Title: RHTO_01105 – Uncharacterized protein in Rhodotorula toruloides

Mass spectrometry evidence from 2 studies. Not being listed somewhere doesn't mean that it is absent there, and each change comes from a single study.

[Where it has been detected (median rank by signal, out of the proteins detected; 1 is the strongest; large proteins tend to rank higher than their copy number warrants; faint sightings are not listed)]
- cultured cells: rank 1100 of 2600 (2 studies, 980 to 1100)

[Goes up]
- 120 h stationary phase vs 48 h exponential phase, in Rhodotorula toruloides cells grown on xylose in batch bioreactors: 8.6x (n=3)
- 168 h late stationary phase vs 48 h exponential phase, in Rhodotorula toruloides cells grown on xylose in batch bioreactors: 11x (n=3)
- nitrogen-limited phase vs exponential phase, on xylose, in Rhodotorula toruloides CCT 7815 cells grown in batch bioreactors in chemically defined mineral medium: 16x (n=2)